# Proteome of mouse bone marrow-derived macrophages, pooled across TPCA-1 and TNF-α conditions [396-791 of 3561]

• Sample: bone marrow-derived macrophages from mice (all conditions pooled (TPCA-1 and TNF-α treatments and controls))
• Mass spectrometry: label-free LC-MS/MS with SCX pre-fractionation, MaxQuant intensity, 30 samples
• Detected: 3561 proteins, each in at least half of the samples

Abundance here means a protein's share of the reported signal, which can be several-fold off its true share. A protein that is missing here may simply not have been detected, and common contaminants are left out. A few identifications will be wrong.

symbol	share (%)	found in
Rps16	0.034	30/30
H1-1	0.034	30/30
Hmgcl	0.033	30/30
Arsb	0.033	29/30
Lasp1	0.033	30/30
Gpi	0.033	30/30
Lrpprc	0.033	30/30
Coro1b	0.033	30/30
Rpl32	0.033	30/30
Rpl31	0.033	30/30
Eif5a/Eif5a2	0.033	30/30
Atp5f1e	0.033	28/30
Rpl27a	0.033	30/30
Rbmxl1	0.033	30/30
Rps4x	0.032	30/30
Gmfg	0.032	30/30
Pa2g4	0.032	30/30
Hk3	0.032	30/30
Phgdh	0.032	30/30
Eif2s3x	0.032	30/30
Cd14	0.032	30/30
Tgm2	0.032	30/30
Myo1g	0.032	30/30
Tmed10	0.032	30/30
Mpp1	0.032	30/30
Npc1	0.032	30/30
Eif4a3	0.032	30/30
Galns	0.032	30/30
Glrx	0.031	29/30
Copa	0.031	30/30
Pitrm1	0.031	30/30
Tcirg1	0.031	30/30
Stx12	0.031	30/30
Snu13	0.031	30/30
Acod1	0.031	28/30
Rpl26	0.031	30/30
Pld3	0.031	30/30
Aars1	0.03	30/30
Rab2a	0.03	30/30
Hp1bp3	0.03	30/30
Hsd17b10	0.03	30/30
Acads	0.03	30/30
Acot9/Acot10	0.03	30/30
Atp6v1f	0.03	30/30
Pdxk	0.03	30/30
Ddx21	0.03	30/30
Ganab	0.03	30/30
Tardbp	0.03	30/30
Hpse	0.03	30/30
Vps35	0.03	30/30
Prdx3	0.029	30/30
Nono	0.029	30/30
Atox1	0.029	30/30
Oat	0.029	30/30
Fyb1	0.029	30/30
Acot13	0.029	30/30
Iqgap2	0.029	30/30
Ppp1ca	0.029	30/30
Rps7	0.029	30/30
Rtn4	0.028	30/30
Sacm1l	0.028	29/30
Mybbp1a	0.028	30/30
Trap1	0.028	30/30
Acadm	0.028	30/30
Atp5pf	0.028	30/30
Ybx1	0.028	30/30
Sirpa	0.028	30/30
Tmsb10	0.028	29/30
Sdf2l1	0.028	30/30
Psmb6	0.028	30/30
Arhgdib	0.028	30/30
Tpd52	0.027	29/30
Ehd1	0.027	30/30
Cd180	0.027	30/30
Psma1	0.027	30/30
Tfrc	0.027	30/30
Psmd2	0.027	30/30
Hnrnpul1	0.027	30/30
Bcat2	0.027	30/30
Ctsh	0.027	30/30
Psmc1	0.027	30/30
Ear6	0.027	30/30
Lamtor2	0.027	30/30
Anxa7	0.027	30/30
Ptpn1	0.027	30/30
Sdhb	0.027	30/30
Tpt1	0.027	29/30
Stom	0.027	30/30
Rars1	0.027	30/30
Stip1	0.026	30/30
Hnrnph1	0.026	30/30
Rpl15	0.026	30/30
Dnase2	0.026	30/30
Pdha1	0.026	30/30
Park7	0.026	30/30
Prpf19	0.026	30/30
Hprt1	0.026	30/30
Bst2	0.026	30/30
Lonp1	0.026	30/30
Hk2	0.026	30/30
Sptan1	0.026	30/30
Stat1	0.025	30/30
Ptbp1	0.025	30/30
Acaa1a/Acaa1b	0.025	30/30
Chmp4b	0.025	30/30
Rps15a	0.025	30/30
Acaa2	0.025	30/30
Snrpd2	0.025	30/30
Mrpl12	0.025	30/30
Fcer1g	0.025	30/30
Sqor	0.025	30/30
Erlin2	0.025	30/30
Kctd12	0.025	30/30
Bcap31	0.025	30/30
S100a6	0.025	30/30
Ralb	0.024	30/30
Psmc5	0.024	30/30
Acp2	0.024	29/30
Napa	0.024	30/30
Rpl12	0.024	30/30
Prkar1a	0.024	30/30
Erp44	0.024	30/30
Prcp	0.024	29/30
Syncrip	0.024	30/30
Psmb4	0.024	30/30
Elmo1	0.024	30/30
Ndufs6	0.024	29/30
Pitpna	0.023	30/30
Ckap4	0.023	30/30
Psmc6	0.023	30/30
Trim28	0.023	30/30
Ddx39b	0.023	30/30
Psmd11	0.023	30/30
Ivd	0.023	30/30
Cd48	0.023	30/30
Ly86	0.023	29/30
Fkbp2	0.023	30/30
Rab18	0.023	30/30
Srp72	0.023	30/30
Asph	0.023	30/30
Rnf213	0.023	30/30
Rpl28	0.023	30/30
Ckb	0.022	30/30
Kif5b	0.022	30/30
Fus	0.022	30/30
Septin9	0.022	30/30
Srsf2	0.022	30/30
Mesd	0.022	30/30
Eif2s1	0.022	30/30
Hadh	0.022	30/30
Caprin1	0.022	30/30
Idh3b	0.022	30/30
Rps9	0.022	30/30
Golgb1	0.022	30/30
Rangap1	0.022	30/30
Gatd3	0.022	30/30
Dnm2	0.022	30/30
Anp32a	0.022	30/30
Psmd13	0.021	30/30
Hibadh	0.021	30/30
Rpl13a	0.021	30/30
Snrpd3	0.021	30/30
Psmb1	0.021	30/30
Samhd1	0.021	30/30
Smc1a	0.021	30/30
M6pr	0.021	30/30
Pcca	0.021	30/30
Dstn	0.021	30/30
Ahcy	0.021	30/30
Rps21	0.021	30/30
Hsd17b12	0.021	30/30
Prdx6	0.021	30/30
Nhlrc3	0.021	30/30
Yars1	0.021	30/30
Sf3b3	0.021	30/30
Ggh	0.021	30/30
Dars1	0.021	30/30
Ak3	0.021	30/30
Eloc	0.02	30/30
Dlst	0.02	30/30
Psmc3	0.02	30/30
Txndc5	0.02	30/30
Gnb2	0.02	30/30
Tlr13	0.02	30/30
S100a10	0.02	30/30
Aif1	0.02	30/30
Arl8b	0.02	30/30
Hnrnpa1	0.02	30/30
Efhd2	0.02	30/30
Rpl23	0.02	30/30
Lgals9	0.02	30/30
Tomm70	0.02	30/30
Ruvbl2	0.02	30/30
Eftud2	0.02	30/30
Gsr	0.019	30/30
Ranbp1	0.019	30/30
Sumo2	0.019	30/30
Khdrbs1	0.019	30/30
Niban2	0.019	30/30
Atp1b3	0.019	30/30
Coro7	0.019	30/30
Ndufs1	0.019	30/30
Gls	0.019	30/30
Clic4	0.019	30/30
Rp2	0.019	30/30
Got1	0.019	30/30
Rpl37a	0.019	30/30
Copb2	0.019	30/30
Ndufa4	0.019	30/30
Atp5me	0.019	30/30
Rpl18	0.019	30/30
Arcn1	0.019	30/30
Adh5	0.019	30/30
Sptbn1	0.019	30/30
Chchd2	0.019	30/30
Epb41l2	0.019	30/30
Cox6b1	0.019	29/30
Clta	0.019	28/30
Mthfd1	0.019	30/30
Ap3b1	0.019	30/30
Khsrp	0.018	30/30
Dnajc13	0.018	30/30
Pmpcb	0.018	30/30
Ap2a1	0.018	30/30
Mapk1	0.018	30/30
Ptbp3	0.018	30/30
Vav1	0.018	30/30
Lpl	0.018	30/30
Hnrnpf	0.018	30/30
Rnpep	0.018	30/30
Nop56	0.018	30/30
Nampt	0.018	30/30
Cmpk1	0.018	30/30
Arf1/Arf3	0.018	30/30
Lyn	0.018	30/30
Dnajc3	0.018	30/30
Prpf8	0.018	30/30
Mthfd1l	0.018	30/30
Irag2	0.018	30/30
Apbb1ip	0.018	30/30
Osbpl8	0.018	29/30
Pcbp2	0.018	29/30
Nceh1	0.018	30/30
Vapa	0.018	30/30
Atp6v0a1	0.018	30/30
Plch1	0.018	30/30
Tmpo	0.018	30/30
Rpl30	0.018	30/30
Ddx3y	0.018	30/30
Adgre1	0.018	30/30
Slc25a4	0.018	30/30
Eci1	0.017	30/30
Vamp8	0.017	30/30
Acadvl	0.017	30/30
Eif3l	0.017	30/30
Pebp1	0.017	29/30
Lpxn	0.017	30/30
Ero1a	0.017	30/30
Plcg2	0.017	30/30
Mapre1	0.017	29/30
Me2	0.017	30/30
Gng12	0.017	30/30
Vps29	0.017	28/30
Septin2	0.017	30/30
Tubb2a/Tubb2b	0.017	30/30
Sqstm1	0.017	30/30
Fasn	0.017	30/30
Atp6v1d	0.017	30/30
Cdk18/Cdk17	0.016	30/30
Acsl4	0.016	30/30
Tmod3	0.016	30/30
Rps26	0.016	30/30
Pcm1	0.016	30/30
Timm13	0.016	30/30
Glg1	0.016	30/30
Sh3glb1	0.016	30/30
Igf2r	0.016	30/30
Lnpep	0.016	30/30
Eif3i	0.016	30/30
Vcl	0.016	30/30
Rpl19	0.016	30/30
Ostf1	0.016	25/30
Snrnp200	0.016	30/30
Sars1	0.016	30/30
Man2b2	0.016	30/30
Elob	0.016	30/30
Erap1	0.016	30/30
Cyfip1	0.016	30/30
Cln5	0.016	30/30
Grb2	0.016	30/30
Ddx17	0.015	30/30
Rpl24	0.015	29/30
Calu	0.015	30/30
Hip1	0.015	30/30
Rps23	0.015	29/30
Snx1	0.015	30/30
Fmnl1	0.015	30/30
Galc	0.015	30/30
Srsf1	0.015	30/30
Psmd1	0.015	30/30
Uqcrfs1	0.015	30/30
Srsf6/Srsf4	0.015	29/30
Rnf13	0.015	30/30
Ranbp2	0.015	30/30
Acly	0.015	30/30
Dnajb11	0.015	30/30
Abi1	0.015	30/30
Vps52	0.015	28/30
Smpdl3a	0.015	30/30
Septin7	0.015	30/30
Mtdh	0.015	30/30
Hdac1	0.015	28/30
Inpp5d	0.015	30/30
Ssb	0.015	30/30
Usp5	0.015	30/30
Ncf2	0.015	30/30
Siglec1	0.015	30/30
Ipo5	0.015	30/30
Mapk3	0.015	30/30
Glod4	0.015	30/30
Psmd6	0.015	30/30
Cd84	0.015	30/30
Slc25a12	0.015	30/30
Nagk	0.015	30/30
Rpl18a	0.015	30/30
Acot2/Acot1	0.015	30/30
Sri	0.015	30/30
Ap1b1	0.015	30/30
Pmpca	0.014	30/30
Camk2d	0.014	30/30
Ube2v1	0.014	30/30
Raly	0.014	30/30
Txndc12	0.014	30/30
Pafah1b1	0.014	30/30
Stxbp3	0.014	30/30
Ddb1	0.014	30/30
Pcna	0.014	30/30
Capns1	0.014	30/30
Pnpt1	0.014	30/30
Atl3	0.014	30/30
Rdx	0.014	30/30
Rab31	0.014	30/30
Fkbp1a	0.014	30/30
Ncstn	0.014	30/30
Map4	0.014	30/30
Psme2	0.014	30/30
Gatm	0.014	30/30
Emc2	0.014	30/30
Twf1	0.014	30/30
Gsto1	0.014	30/30
Cfp	0.014	30/30
Tab2	0.014	18/30
Gpd2	0.014	30/30
Dnaja2	0.014	30/30
Txnrd1	0.014	30/30
Aifm1	0.014	30/30
Capn2	0.014	30/30
Vasp	0.014	30/30
Picalm	0.013	30/30
Swap70	0.013	30/30
Itga5	0.013	30/30
Nckap1l	0.013	30/30
Hmgb2	0.013	28/30
Rps27l	0.013	29/30
Kars1	0.013	30/30
Nup93	0.013	30/30
Psmb8	0.013	29/30
Strap	0.013	30/30
Pgrmc1	0.013	30/30
Gars1	0.013	30/30
Vps26a	0.013	30/30
Gna13	0.013	30/30
Sf3b2	0.013	29/30
Atp6v1h	0.013	30/30
Nme1	0.013	28/30
Irgm1	0.013	30/30
Agps	0.013	30/30
Ifi30	0.013	28/30
Psmb2	0.013	29/30
Bzw1	0.013	30/30
Rpl17	0.013	30/30
Nras	0.013	30/30
Dync1li1	0.013	30/30
Nipsnap3b	0.013	29/30
Eif3a	0.013	30/30
Tpp2	0.013	30/30
Atic	0.013	30/30
P2rx4	0.013	29/30
Top1	0.013	30/30
Pepd	0.013	30/30
Taok3	0.013	30/30
Sf3b1	0.013	30/30
Septin11	0.013	30/30
Marcksl1	0.012	30/30
Rps24	0.012	30/30
Paics	0.012	30/30